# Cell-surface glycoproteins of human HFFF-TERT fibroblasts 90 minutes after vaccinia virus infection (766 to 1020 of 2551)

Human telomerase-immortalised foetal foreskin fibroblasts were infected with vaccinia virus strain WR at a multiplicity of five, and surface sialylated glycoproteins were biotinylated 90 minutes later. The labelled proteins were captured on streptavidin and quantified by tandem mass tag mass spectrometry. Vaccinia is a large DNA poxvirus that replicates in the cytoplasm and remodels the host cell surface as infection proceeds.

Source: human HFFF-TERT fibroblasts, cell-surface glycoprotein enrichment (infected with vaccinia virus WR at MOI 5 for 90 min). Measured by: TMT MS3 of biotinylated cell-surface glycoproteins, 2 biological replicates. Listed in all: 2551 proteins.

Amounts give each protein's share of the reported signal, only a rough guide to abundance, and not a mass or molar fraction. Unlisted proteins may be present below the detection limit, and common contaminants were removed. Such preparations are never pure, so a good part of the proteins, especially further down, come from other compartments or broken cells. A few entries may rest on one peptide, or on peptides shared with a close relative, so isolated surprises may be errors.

Rank	Gene name	Accession	Protein name	Organism	Share (ppm)	Found in	Usual location
766	AMY1A	P04745	Alpha-amylase 1	Homo sapiens	140	2/2	
767	LRRC59	Q96AG4	Leucine-rich repeat-containing protein 59	Homo sapiens	140	2/2	microsome membrane and endoplasmic reticulum
768	HSPA1B	P0DMV9	Heat shock 70 kDa protein 1B	Homo sapiens	140	2/2	cytoplasm and cytoskeleton
769	GOT2	P00505	Aspartate aminotransferase, mitochondrial	Homo sapiens	140	2/2	mitochondrion and cell membrane
770	RPL11	P62913	Large ribosomal subunit protein uL5	Homo sapiens	140	2/2	nucleus and nucleolus
771	ACOT7	O00154	Cytosolic acyl coenzyme A thioester hydrolase	Homo sapiens	140	2/2	cytoplasm and cytosol
772	STING1	Q86WV6	Stimulator of interferon genes protein	Homo sapiens	130	2/2	endoplasmic reticulum and cytoplasm
773	DNAH8	Q96JB1	Dynein axonemal heavy chain 8	Homo sapiens	130	2/2	cytoplasm and cytoskeleton
774	FDFT1	P37268	Squalene synthase	Homo sapiens	130	2/2	endoplasmic reticulum
775	F10	P00742	Coagulation factor X	Homo sapiens	130	2/2	secreted
776	SND1	Q7KZF4	Staphylococcal nuclease domain-containing protein 1	Homo sapiens	130	2/2	cytoplasm and nucleus
777	ARCN1	P48444	Coatomer subunit delta	Homo sapiens	130	2/2	cytoplasm and Golgi
778	CPNE1	Q99829	Copine-1	Homo sapiens	130	2/2	nucleus and cytoplasm
779	DIP2B	Q9P265	Disco-interacting protein 2 homolog B	Homo sapiens	130	2/2	cell projection and dendrite
780	IL3RA	P26951	Interleukin-3 receptor subunit alpha	Homo sapiens	130	2/2	cell membrane
781	SEPTIN9	Q9UHD8	Septin-9	Homo sapiens	130	2/2	cytoplasm and cytoskeleton
782	P4HA2	O15460	Prolyl 4-hydroxylase subunit alpha-2	Homo sapiens	130	2/2	endoplasmic reticulum
783	PCDHGB5	Q9Y5G0	Protocadherin gamma-B5	Homo sapiens	130	2/2	cell membrane
784	INF2	Q27J81	Inverted formin-2	Homo sapiens	130	2/2	cytoplasm and perinuclear region
785	LAMC1	P11047	Laminin subunit gamma-1	Homo sapiens	130	2/2	secreted and extracellular space
786	HFE	Q30201	Hereditary hemochromatosis protein	Homo sapiens	130	2/2	cell membrane
787	TSPO	P30536	Translocator protein	Homo sapiens	130	2/2	mitochondrion
788	TGFBR3	Q03167	Transforming growth factor beta receptor type 3	Homo sapiens	130	2/2	cell membrane and secreted
789	C3orf18	Q9UK00	Uncharacterized protein C3orf18	Homo sapiens	130	2/2	membrane
790	EMCN	Q9ULC0	Endomucin	Homo sapiens	130	2/2	cell membrane and membrane
791	NOMO2	Q5JPE7	BOS complex subunit NOMO2	Homo sapiens	130	2/2	endoplasmic reticulum
792	LY75	O60449	Lymphocyte antigen 75	Homo sapiens	130	2/2	membrane
793	PKP1	Q13835	Plakophilin-1	Homo sapiens	130	2/2	cell junction and desmosome
794	NELL2	Q99435	Protein kinase C-binding protein NELL2	Homo sapiens	130	2/2	secreted
795	MYH11	P35749	Myosin-11	Homo sapiens	130	2/2	melanosome
796	CANX	P27824	Calnexin	Homo sapiens	130	2/2	endoplasmic reticulum and mitochondrion
797	MYL6	P60660	Myosin light polypeptide 6	Homo sapiens	130	2/2	
798	PGK2	P07205	Phosphoglycerate kinase 2	Homo sapiens	130	2/2	cytoplasm
799	NSF	P46459	Vesicle-fusing ATPase	Homo sapiens	130	2/2	cytoplasm
800	VKORC1	Q9BQB6	Vitamin K epoxide reductase complex subunit 1	Homo sapiens	130	2/2	endoplasmic reticulum
801	RNF150	Q9ULK6	RING finger protein 150	Homo sapiens	130	2/2	membrane
802	CTPS1	P17812	CTP synthase 1	Homo sapiens	130	2/2	cytoplasm and cytosol
803	EIF3A	Q14152	Eukaryotic translation initiation factor 3 subunit A	Homo sapiens	130	2/2	cytoplasm
804	COL4A2	P08572	Collagen alpha-2(IV) chain	Homo sapiens	130	2/2	secreted and extracellular space
805	SFXN3	Q9BWM7	Sideroflexin-3	Homo sapiens	120	2/2	mitochondrion
806	PLP2	Q04941	Proteolipid protein 2	Homo sapiens	120	2/2	membrane
807	CAST	P20810	Calpastatin	Homo sapiens	120	2/2	
808	PCDHB14	Q9Y5E9	Protocadherin beta-14	Homo sapiens	120	2/2	cell membrane
809	API5	Q9BZZ5	Apoptosis inhibitor 5	Homo sapiens	120	2/2	nucleus and cytoplasm
810	FDPS	P14324	Farnesyl pyrophosphate synthase	Homo sapiens	120	2/2	cytoplasm
811	CNTNAP1	P78357	Contactin-associated protein 1	Homo sapiens	120	2/2	membrane and cell junction
812	VSIG10	Q8N0Z9	V-set and immunoglobulin domain-containing protein 10	Homo sapiens	120	2/2	membrane
813	GALNT2	Q10471	Polypeptide N-acetylgalactosaminyltransferase 2	Homo sapiens	120	2/2	Golgi and secreted
814	LIMA1	Q9UHB6	LIM domain and actin-binding protein 1	Homo sapiens	120	2/2	cytoplasm and cell junction
815	ATL3	Q6DD88	Atlastin-3	Homo sapiens	120	2/2	endoplasmic reticulum
816	LUC7L3	O95232	Luc7-like protein 3	Homo sapiens	120	2/2	nucleus
817	EEF1B2	P24534	Elongation factor 1-beta	Homo sapiens	120	2/2	
818	USP5	P45974	Ubiquitin carboxyl-terminal hydrolase 5	Homo sapiens	120	2/2	cytoplasm and stress granule
819	MIF	P14174	Macrophage migration inhibitory factor	Homo sapiens	120	2/2	secreted and cytoplasm
820	RPLP0	P05388	Large ribosomal subunit protein uL10	Homo sapiens	120	2/2	nucleus and cytoplasm
821	RGMB	Q6NW40	Repulsive guidance molecule B	Homo sapiens	120	2/2	cell membrane and membrane raft
822	NAA15	Q9BXJ9	N-alpha-acetyltransferase 15, NatA auxiliary subunit	Homo sapiens	120	2/2	cytoplasm and nucleus
823	CNNM2	Q9H8M5	Metal transporter CNNM2	Homo sapiens	120	2/2	cell membrane
824	NEFH	P12036	Neurofilament heavy polypeptide	Homo sapiens	120	2/2	cytoplasm and cytoskeleton
825	CD36	P16671	Platelet glycoprotein 4	Homo sapiens	120	2/2	cell membrane and membrane raft
826	CTSD	P07339	Cathepsin D	Homo sapiens	120	2/2	lysosome and melanosome
827	ATP11B	Q9Y2G3	Phospholipid-transporting ATPase IF	Homo sapiens	120	2/2	recycling endosome membrane and early endosome
828	APEX1	P27695	DNA repair nuclease/redox regulator APEX1	Homo sapiens	120	2/2	nucleus and nucleolus
829	WNT5B	Q9H1J7	Protein Wnt-5b	Homo sapiens	120	2/2	secreted and extracellular space
830	NAPA	P54920	Alpha-soluble NSF attachment protein	Homo sapiens	120	2/2	cell membrane
831	LAMP2	P13473	Lysosome-associated membrane glycoprotein 2	Homo sapiens	120	2/2	lysosome and endosome membrane
832	QSOX1	O00391	Sulfhydryl oxidase 1	Homo sapiens	120	2/2	Golgi and secreted
833	FAM234B	A2RU67	Protein FAM234B	Homo sapiens	120	2/2	membrane and Golgi
834	ANXA11	P50995	Annexin A11	Homo sapiens	120	2/2	cytoplasm and melanosome
835	OSBP	P22059	Oxysterol-binding protein 1	Homo sapiens	120	2/2	cytoplasm and cytosol
836	ENTPD1	P49961	Ectonucleoside triphosphate diphosphohydrolase 1	Homo sapiens	120	2/2	membrane and caveola
837	HK1	P19367	Hexokinase-1	Homo sapiens	120	2/2	mitochondrion and cytoplasm
838	P3H1	Q32P28	Prolyl 3-hydroxylase 1	Homo sapiens	120	2/2	endoplasmic reticulum and secreted
839	COL12A1	Q99715	Collagen alpha-1(XII) chain	Homo sapiens	120	2/2	secreted and extracellular space
840	RND3	P61587	Rho-related GTP-binding protein RhoE	Homo sapiens	120	2/2	Golgi
841	SLC44A1	Q8WWI5	Choline transporter-like protein 1	Homo sapiens	110	2/2	cell membrane and mitochondrion
842	GOLM2	Q6P4E1	Protein GOLM2	Homo sapiens	110	2/2	membrane
843	XRCC6	P12956	X-ray repair cross-complementing protein 6	Homo sapiens	110	2/2	nucleus and chromosome
844	POSTN	Q15063	Periostin	Homo sapiens	110	2/2	Golgi and secreted
845	MEGF6	O75095	Multiple epidermal growth factor-like domains protein 6	Homo sapiens	110	2/2	secreted
846	COPB2	P35606	Coatomer subunit beta'	Homo sapiens	110	2/2	cytoplasm and cytosol
847	PGD	P52209	6-phosphogluconate dehydrogenase, decarboxylating	Homo sapiens	110	2/2	cytoplasm
848	HINT1	P49773	Adenosine 5'-monophosphoramidase HINT1	Homo sapiens	110	1/2	cytoplasm and nucleus
849	CSTB	P04080	Cystatin-B	Homo sapiens	110	2/2	cytoplasm and nucleus
850	NPM1	P06748	Nucleophosmin	Homo sapiens	110	2/2	nucleus and nucleolus
851	TMEM51	Q9NW97	Transmembrane protein 51	Homo sapiens	110	2/2	membrane
852	HPCAL1	P37235	Hippocalcin-like protein 1	Homo sapiens	110	2/2	membrane
853	IL17RC	Q8NAC3	Interleukin-17 receptor C	Homo sapiens	110	2/2	cell membrane
854	ACVR1B	P36896	Activin receptor type-1B	Homo sapiens	110	2/2	cell membrane
855	FCGRT	P55899	IgG receptor FcRn large subunit p51	Homo sapiens	110	2/2	cell membrane and endosome membrane
856	S1PR2	O95136	Sphingosine 1-phosphate receptor 2	Homo sapiens	110	2/2	cell membrane
857	SLC7A2	P52569	Cationic amino acid transporter 2	Homo sapiens	110	2/2	cell membrane
858	XRCC5	P13010	X-ray repair cross-complementing protein 5	Homo sapiens	110	2/2	nucleus and nucleolus
859	CRMP1	Q14194	Dihydropyrimidinase-related protein 1	Homo sapiens	110	2/2	cytoplasm and cytoskeleton
860	S100A9	P06702	Protein S100-A9	Homo sapiens	110	1/2	secreted and cytoplasm
861	TMEM248	Q9NWD8	Transmembrane protein 248	Homo sapiens	110	2/2	membrane
862	PCDHGA4	Q9Y5G9	Protocadherin gamma-A4	Homo sapiens	110	2/2	cell membrane
863	SPPL2A	Q8TCT8	Signal peptide peptidase-like 2A	Homo sapiens	110	2/2	late endosome membrane and lysosome
864	GSTO1	P78417	Glutathione S-transferase omega-1	Homo sapiens	110	2/2	cytoplasm and cytosol
865	EPPK1	P58107	Epiplakin	Homo sapiens	110	2/2	cytoplasm and cytoskeleton
866	GOLIM4	O00461	Golgi integral membrane protein 4	Homo sapiens	110	2/2	Golgi and endosome membrane
867	SNRNP200	O75643	U5 small nuclear ribonucleoprotein 200 kDa helicase	Homo sapiens	110	2/2	nucleus
868	ADCY6	O43306	Adenylate cyclase type 6	Homo sapiens	110	2/2	cell membrane and cell projection
869	DPYSL3	Q14195	Dihydropyrimidinase-related protein 3	Homo sapiens	110	2/2	cytoplasm and cell projection
870	PLOD3	O60568	Multifunctional procollagen lysine hydroxylase and glycosyltransferase LH3	Homo sapiens	110	2/2	rough endoplasmic reticulum and endoplasmic reticulum
871	EREG	O14944	Proepiregulin	Homo sapiens	110	2/2	secreted and extracellular space
872	VAMP5	O95183	Vesicle-associated membrane protein 5	Homo sapiens	110	2/2	cell membrane and endomembrane system
873	VCP	P55072	Transitional endoplasmic reticulum ATPase	Homo sapiens	110	2/2	cytoplasm and cytosol
874	SNX6	Q9UNH7	Sorting nexin-6	Homo sapiens	110	2/2	early endosome and early endosome membrane
875	WDFY3	Q8IZQ1	WD repeat and FYVE domain-containing protein 3	Homo sapiens	110	2/2	nucleus and cytoplasm
876	LLGL1	Q15334	Lethal(2) giant larvae protein homolog 1	Homo sapiens	110	2/2	early endosome membrane and Golgi
877	COL14A1	Q05707	Collagen alpha-1(XIV) chain	Homo sapiens	110	2/2	secreted and extracellular space
878	UTRN	P46939	Utrophin	Homo sapiens	110	2/2	postsynaptic cell membrane and cytoplasm
879	TPRA1	Q86W33	Transmembrane protein adipocyte-associated 1	Homo sapiens	110	2/2	membrane
880	SLC1A3	P43003	Excitatory amino acid transporter 1	Homo sapiens	110	2/2	cell membrane
881	PFKM	P08237	ATP-dependent 6-phosphofructokinase, muscle type	Homo sapiens	110	2/2	cytoplasm
882	PLVAP	Q9BX97	Plasmalemma vesicle-associated protein	Homo sapiens	100	2/2	cell membrane and membrane
883	DYSF	O75923	Dysferlin	Homo sapiens	100	2/2	cell membrane and sarcolemma
884	CDIPT	O14735	CDP-diacylglycerol--inositol 3-phosphatidyltransferase	Homo sapiens	100	2/2	endoplasmic reticulum and cell membrane
885	APMAP	Q9HDC9	Adipocyte plasma membrane-associated protein	Homo sapiens	100	2/2	membrane
886	IKBIP	Q70UQ0	Inhibitor of nuclear factor kappa-B kinase-interacting protein	Homo sapiens	100	2/2	endoplasmic reticulum
887	EIF3E	P60228	Eukaryotic translation initiation factor 3 subunit E	Homo sapiens	100	2/2	cytoplasm and nucleus
888	SERINC1	Q9NRX5	Serine incorporator 1	Homo sapiens	100	2/2	endoplasmic reticulum
889	MYADM	Q96S97	Myeloid-associated differentiation marker	Homo sapiens	100	2/2	membrane
890	MYO15A	Q9UKN7	Unconventional myosin-XV	Homo sapiens	100	2/2	cell projection and stereocilium
891	IGFBP3	P17936	Insulin-like growth factor-binding protein 3	Homo sapiens	100	2/2	secreted and nucleus
892	AEBP1	Q8IUX7	Adipocyte enhancer-binding protein 1	Homo sapiens	100	2/2	secreted and cytoplasm
893	LRFN4	Q6PJG9	Leucine-rich repeat and fibronectin type-III domain-containing protein 4	Homo sapiens	100	2/2	membrane
894	SEC22B	O75396	Vesicle-trafficking protein SEC22b	Homo sapiens	100	2/2	endoplasmic reticulum and Golgi
895	EFEMP1	Q12805	EGF-containing fibulin-like extracellular matrix protein 1	Homo sapiens	100	2/2	secreted and extracellular space
896	TMEM117	Q9H0C3	Transmembrane protein 117	Homo sapiens	100	2/2	cell membrane
897	ALDH5A1	P51649	Succinate-semialdehyde dehydrogenase, mitochondrial	Homo sapiens	100	2/2	mitochondrion
898	PTGS1	P23219	Prostaglandin G/H synthase 1	Homo sapiens	100	2/2	microsome membrane and endoplasmic reticulum
899	TMEM67	Q5HYA8	Meckelin	Homo sapiens	99	2/2	cell membrane and endoplasmic reticulum
900	BASP1	P80723	Brain acid soluble protein 1	Homo sapiens	99	2/2	cell membrane and cell projection
901	CLIC4	Q9Y696	Chloride intracellular channel protein 4	Homo sapiens	98	2/2	cytoplasm and cytoskeleton
902	MERTK	Q12866	Tyrosine-protein kinase Mer	Homo sapiens	98	2/2	cell membrane
903	TIMP3	P35625	Metalloproteinase inhibitor 3	Homo sapiens	98	2/2	secreted and extracellular space
904	PDE8A	O60658	High affinity cAMP-specific and IBMX-insensitive 3',5'-cyclic phosphodiesterase 8A	Homo sapiens	98	2/2	
905	FARSB	Q9NSD9	Phenylalanine--tRNA ligase beta subunit	Homo sapiens	97	2/2	cytoplasm
906	TM9SF3	Q9HD45	Transmembrane 9 superfamily member 3	Homo sapiens	97	2/2	membrane
907	ADAMTS1	Q9UHI8	A disintegrin and metalloproteinase with thrombospondin motifs 1	Homo sapiens	97	2/2	secreted and extracellular space
908	NCKAP1	Q9Y2A7	Nck-associated protein 1	Homo sapiens	97	2/2	cell membrane and cell projection
909	PAG1	Q9NWQ8	Phosphoprotein associated with glycosphingolipid-enriched microdomains 1	Homo sapiens	97	2/2	cell membrane
910	ERGIC1	Q969X5	Endoplasmic reticulum-Golgi intermediate compartment protein 1	Homo sapiens	97	2/2	endoplasmic reticulum and Golgi
911	EIF4A2	Q14240	Eukaryotic initiation factor 4A-II	Homo sapiens	97	2/2	
912	SEMA4C	Q9C0C4	Semaphorin-4C	Homo sapiens	96	2/2	postsynaptic density membrane and cytoplasmic vesicle
913	LGALS7	P47929	Galectin-7	Homo sapiens	96	2/2	cytoplasm and nucleus
914	EIF4A1	P60842	Eukaryotic initiation factor 4A-I	Homo sapiens	96	2/2	cytoplasm and perinuclear region
915	FARP1	Q9Y4F1	FERM, ARHGEF and pleckstrin domain-containing protein 1	Homo sapiens	96	2/2	cell membrane and synapse
916	PCYOX1	Q9UHG3	Prenylcysteine oxidase 1	Homo sapiens	96	2/2	lysosome
917	LTA4H	P09960	Leukotriene A-4 hydrolase	Homo sapiens	96	2/2	cytoplasm
918	TPI1	P60174	Triosephosphate isomerase	Homo sapiens	96	2/2	cytoplasm
919	PSME2	Q9UL46	Proteasome activator complex subunit 2	Homo sapiens	96	2/2	
920	CS	O75390	Citrate synthase, mitochondrial	Homo sapiens	95	2/2	mitochondrion
921	SDC4	P31431	Syndecan-4	Homo sapiens	95	2/2	membrane and secreted
922	GSTP1	P09211	Glutathione S-transferase P	Homo sapiens	95	2/2	cytoplasm and mitochondrion
923	GAS1	P54826	Growth arrest-specific protein 1	Homo sapiens	95	1/2	cell membrane
924	EDNRA	P25101	Endothelin-1 receptor	Homo sapiens	95	2/2	cell membrane
925	SACS	Q9NZJ4	Sacsin	Homo sapiens	95	2/2	cytoplasm
926	UBA6	A0AVT1	Ubiquitin-like modifier-activating enzyme 6	Homo sapiens	94	2/2	
927	DARS1	P14868	Aspartate--tRNA ligase, cytoplasmic	Homo sapiens	94	2/2	cytoplasm and cytosol
928	RO60	P10155	RNA-binding protein RO60	Homo sapiens	94	2/2	cytoplasm
929	NME2	P22392	Nucleoside diphosphate kinase B	Homo sapiens	94	2/2	cytoplasm and cell projection
930	PSMD12	O00232	26S proteasome non-ATPase regulatory subunit 12	Homo sapiens	93	2/2	
931	RPS5	P46782	Small ribosomal subunit protein uS7	Homo sapiens	93	2/2	cytoplasm and nucleus
932	CPM	P14384	Carboxypeptidase M	Homo sapiens	93	2/2	cell membrane
933	USP24	Q9UPU5	Ubiquitin carboxyl-terminal hydrolase 24	Homo sapiens	93	2/2	
934	COL5A1	P20908	Collagen alpha-1(V) chain	Homo sapiens	93	2/2	secreted and extracellular space
935	GGH	Q92820	Gamma-glutamyl hydrolase	Homo sapiens	93	2/2	secreted and extracellular space
936	MGAT2	Q10469	Alpha-1,6-mannosyl-glycoprotein 2-beta-N-acetylglucosaminyltransferase	Homo sapiens	93	2/2	Golgi
937	SLK	Q9H2G2	STE20-like serine/threonine-protein kinase	Homo sapiens	92	2/2	cytoplasm
938	RPN2	P04844	Dolichyl-diphosphooligosaccharide--protein glycosyltransferase subunit 2	Homo sapiens	92	2/2	endoplasmic reticulum
939	PCBP4	P57723	Poly(rC)-binding protein 4	Homo sapiens	92	2/2	cytoplasm
940	FST	P19883	Follistatin	Homo sapiens	91	2/2	secreted and nucleus
941	TMBIM1	Q969X1	Protein lifeguard 3	Homo sapiens	91	2/2	membrane and lysosome
942	PLD3	Q8IV08	5'-3' exonuclease PLD3	Homo sapiens	91	2/2	endoplasmic reticulum and lysosome
943	FZD5	Q13467	Frizzled-5	Homo sapiens	91	2/2	cell membrane and Golgi
944	RAB15	P59190	Ras-related protein Rab-15	Homo sapiens	90	2/2	cell membrane
945	EFNB3	Q15768	Ephrin-B3	Homo sapiens	90	2/2	membrane
946	GPX8	Q8TED1	Probable glutathione peroxidase 8	Homo sapiens	90	2/2	membrane
947	STX4	Q12846	Syntaxin-4	Homo sapiens	90	2/2	cell membrane and cell projection
948	BACE2	Q9Y5Z0	Beta-secretase 2	Homo sapiens	90	2/2	cell membrane and Golgi
949	SHISA4	Q96DD7	Protein shisa-4	Homo sapiens	90	2/2	membrane
950	SNX9	Q9Y5X1	Sorting nexin-9	Homo sapiens	89	2/2	cytoplasmic vesicle membrane and cell membrane
951	EIF4A3	P38919	Eukaryotic initiation factor 4A-III	Homo sapiens	89	2/2	nucleus and cytoplasm
952	HSD17B12	Q53GQ0	Very-long-chain 3-oxoacyl-CoA reductase	Homo sapiens	89	2/2	endoplasmic reticulum
953	TRPV2	Q9Y5S1	Transient receptor potential cation channel subfamily V member 2	Homo sapiens	89	2/2	cell membrane and cytoplasm
954	CCN2	P29279	CCN family member 2	Homo sapiens	89	2/2	secreted and extracellular space
955	ATG9A	Q7Z3C6	Autophagy-related protein 9A	Homo sapiens	88	2/2	preautophagosomal structure membrane and cytoplasmic vesicle
956	CDK5RAP3	Q96JB5	CDK5 regulatory subunit-associated protein 3	Homo sapiens	88	2/2	endoplasmic reticulum and cytoplasm
957	OPG136	P16715	Major core protein OPG136 precursor	Vaccinia virus	88	2/2	virion
958	SLC24A3	Q9HC58	Sodium/potassium/calcium exchanger 3	Homo sapiens	87	2/2	cell membrane
959	RASA3	Q14644	Ras GTPase-activating protein 3	Homo sapiens	87	2/2	cell membrane
960	TMOD2	Q9NZR1	Tropomodulin-2	Homo sapiens	87	1/2	cytoplasm and cytoskeleton
961	PACC1	Q9H813	Proton-activated chloride channel	Homo sapiens	87	2/2	cell membrane
962	UNC45A	Q9H3U1	Protein unc-45 homolog A	Homo sapiens	87	2/2	cytoplasm and perinuclear region
963	PKLR	P30613	Pyruvate kinase PKLR	Homo sapiens	87	2/2	
964	ADCY5	O95622	Adenylate cyclase type 5	Homo sapiens	86	2/2	cell membrane and cell projection
965	GLUD1	P00367	Glutamate dehydrogenase 1, mitochondrial	Homo sapiens	86	2/2	mitochondrion and endoplasmic reticulum
966	GFPT1	Q06210	Glutamine--fructose-6-phosphate aminotransferase [isomerizing] 1	Homo sapiens	86	2/2	
967	TNFRSF10A	O00220	Tumor necrosis factor receptor superfamily member 10A	Homo sapiens	86	2/2	cell membrane and membrane raft
968	TENM4	Q6N022	Teneurin-4	Homo sapiens	86	2/2	cell membrane and cell projection
969	PA2G4	Q9UQ80	Proliferation-associated protein 2G4	Homo sapiens	85	1/2	cytoplasm and nucleus
970	TYRO3	Q06418	Tyrosine-protein kinase receptor TYRO3	Homo sapiens	85	2/2	cell membrane
971	SEMA4B	Q9NPR2	Semaphorin-4B	Homo sapiens	85	2/2	membrane
972	ARGLU1	Q9NWB6	Arginine and glutamate-rich protein 1	Homo sapiens	85	2/2	nucleus and chromosome
973	CCT4	P50991	T-complex protein 1 subunit delta	Homo sapiens	85	2/2	cytoplasm and melanosome
974	AP3B1	O00203	AP-3 complex subunit beta-1	Homo sapiens	85	2/2	cytoplasmic vesicle and clathrin-coated vesicle membrane
975	NLRP10	Q86W26	NACHT, LRR and PYD domains-containing protein 10	Homo sapiens	85	1/2	cytoplasm and cell membrane
976	FBN1	P35555	Fibrillin-1	Homo sapiens	85	2/2	secreted and extracellular space
977	RPS16	P62249	Small ribosomal subunit protein uS9	Homo sapiens	84	2/2	cytoplasm and nucleus
978	NDUFA4	O00483	Cytochrome c oxidase subunit NDUFA4	Homo sapiens	84	2/2	mitochondrion
979	RAP1GDS1	P52306	Rap1 GTPase-GDP dissociation stimulator 1	Homo sapiens	84	2/2	cytoplasm and cytosol
980	MYH14	Q7Z406	Myosin-14	Homo sapiens	84	2/2	
981	SPTAN1	Q13813	Spectrin alpha chain, non-erythrocytic 1	Homo sapiens	84	2/2	cytoplasm and cytoskeleton
982	UBE2L3	P68036	Ubiquitin-conjugating enzyme E2 L3	Homo sapiens	83	2/2	nucleus and cytoplasm
983	ATP6V1A	P38606	V-type proton ATPase catalytic subunit A	Homo sapiens	83	2/2	cytoplasm and cytosol
984	CCNYL1	Q8N7R7	Cyclin-Y-like protein 1	Homo sapiens	83	2/2	cell membrane
985	HDLBP	Q00341	Vigilin	Homo sapiens	83	2/2	cytoplasm and nucleus
986	WARS1	P23381	Tryptophan--tRNA ligase, cytoplasmic	Homo sapiens	83	2/2	cytoplasm
987	GGT7	Q9UJ14	Glutathione hydrolase 7	Homo sapiens	83	2/2	membrane
988	DENR	O43583	Density-regulated protein	Homo sapiens	82	2/2	cytoplasm
989	ECSCR	Q19T08	Endothelial cell-specific chemotaxis regulator	Homo sapiens	82	2/2	cell membrane and cytoplasm
990	TPT1	P13693	Translationally-controlled tumor protein	Homo sapiens	82	2/2	cytoplasm
991	GDI1	P31150	Rab GDP dissociation inhibitor alpha	Homo sapiens	82	2/2	cytoplasm and Golgi
992	EIF3L	Q9Y262	Eukaryotic translation initiation factor 3 subunit L	Homo sapiens	82	2/2	cytoplasm
993	KDELR2	P33947	ER lumen protein-retaining receptor 2	Homo sapiens	82	2/2	endoplasmic reticulum and Golgi
994	GOLM1	Q8NBJ4	Golgi membrane protein 1	Homo sapiens	82	2/2	Golgi
995	H4C1	P62805	Histone H4	Homo sapiens	82	2/2	nucleus and chromosome
996	IDH1	O75874	Isocitrate dehydrogenase [NADP] cytoplasmic	Homo sapiens	82	2/2	cytoplasm and cytosol
997	RANBP1	P43487	Ran-specific GTPase-activating protein	Homo sapiens	81	2/2	
998	MELTF	P08582	Melanotransferrin	Homo sapiens	81	2/2	cell membrane
999	PCDH1	Q08174	Protocadherin-1	Homo sapiens	81	2/2	cell junction and cell membrane
1000	CPXM2	Q8N436	Inactive carboxypeptidase-like protein X2	Homo sapiens	81	2/2	secreted
1001	FHL2	Q14192	Four and a half LIM domains protein 2	Homo sapiens	80	2/2	cytoplasm and nucleus
1002	SLC43A2	Q8N370	Large neutral amino acids transporter small subunit 4	Homo sapiens	80	2/2	cell membrane and basolateral cell membrane
1003	IARS1	P41252	Isoleucine--tRNA ligase, cytoplasmic	Homo sapiens	80	2/2	cytoplasm and cytosol
1004	PRKCG	P05129	Protein kinase C gamma type	Homo sapiens	80	2/2	cytoplasm and perinuclear region
1005	KPNA2	P52292	Importin subunit alpha-1	Homo sapiens	80	2/2	cytoplasm and nucleus
1006	FZD4	Q9ULV1	Frizzled-4	Homo sapiens	80	1/2	cell membrane
1007	PLOD1	Q02809	Procollagen-lysine,2-oxoglutarate 5-dioxygenase 1	Homo sapiens	79	2/2	rough endoplasmic reticulum membrane
1008	SLC39A8	Q9C0K1	Metal cation symporter ZIP8	Homo sapiens	79	2/2	cell membrane and lysosome
1009	EIF4B	P23588	Eukaryotic translation initiation factor 4B	Homo sapiens	79	2/2	
1010	TBC1D10A	Q9BXI6	TBC1 domain family member 10A	Homo sapiens	79	2/2	cell projection and microvillus
1011	EVC2	Q86UK5	Limbin	Homo sapiens	79	2/2	cell membrane and cytoplasm
1012	MON2	Q7Z3U7	Protein MON2 homolog	Homo sapiens	78	2/2	early endosome membrane
1013	SAE1	Q9UBE0	SUMO-activating enzyme subunit 1	Homo sapiens	78	2/2	nucleus
1014	TXNIP	Q9H3M7	Thioredoxin-interacting protein	Homo sapiens	78	2/2	cytoplasm and nucleus
1015	SEPTIN7	Q16181	Septin-7	Homo sapiens	78	2/2	cytoplasm and chromosome
1016	MTHFD1L	Q6UB35	Monofunctional C1-tetrahydrofolate synthase, mitochondrial	Homo sapiens	78	2/2	mitochondrion
1017	KHSRP	Q92945	Far upstream element-binding protein 2	Homo sapiens	78	2/2	nucleus and cytoplasm
1018	ACP2	P11117	Lysosomal acid phosphatase	Homo sapiens	77	2/2	lysosome
1019	STK24	Q9Y6E0	Serine/threonine-protein kinase 24	Homo sapiens	77	2/2	cytoplasm and nucleus
1020	GNS	P15586	N-acetylglucosamine-6-sulfatase	Homo sapiens	77	2/2	lysosome